Arabidopsis thaliana PAE9 (Pectin acetylesterase 9)

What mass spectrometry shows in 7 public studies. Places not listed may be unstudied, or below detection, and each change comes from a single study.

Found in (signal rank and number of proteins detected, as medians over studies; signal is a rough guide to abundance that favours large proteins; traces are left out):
leaf; no. 2600 of 4300 (1 study)
seedling; no. 3600 of 5500 (2 studies, 3000 to 4100)
whole plant; no. 5100 of 10000 (1 study)

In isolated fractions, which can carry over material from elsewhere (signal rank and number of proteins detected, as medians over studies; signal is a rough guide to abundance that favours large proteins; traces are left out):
leaf apoplast, apoplastic fluid (Arabidopsis thaliana with Albugo laibachii); no. 330 of 2000 (1 study)
leaf apoplast, apoplastic fluid; no. 380 of 1800 (1 study)
leaf apoplast, apoplastic fluid (Arabidopsis thaliana with Albugo candida); no. 450 of 2000 (1 study)

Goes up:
apoplastic cell wall-associated proteins extracted with CaCl2 from rosettes of Arabidopsis thaliana accession Col-0 | cold acclimation vs non-acclimated | 1.6× (n=4)
apoplastic cell wall-associated proteins extracted with CaCl2 from rosettes of Arabidopsis thaliana accession N14 | cold acclimation vs non-acclimated | 1.6× (n=4)
Arabidopsis thaliana plants | nitrogen starvation vs control with nitrogen, in atg8 nine-gene mutant | quantified only in atg8 N starvation (n=4)